**SAMD9, SAM domain-containing protein, Sus scrofa**

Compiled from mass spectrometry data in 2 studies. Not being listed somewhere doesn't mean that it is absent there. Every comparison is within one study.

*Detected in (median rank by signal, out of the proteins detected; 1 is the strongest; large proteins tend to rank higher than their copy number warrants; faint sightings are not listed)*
- IPEC-J2 cells (Sus scrofa with Salmonella enterica) | no. 710 of 2100 (1 study)
- IPEC-J2 cells | no. 860 of 2000 (1 study)
- pancreatic ductal organoids | no. 4800 of 8300 (1 study)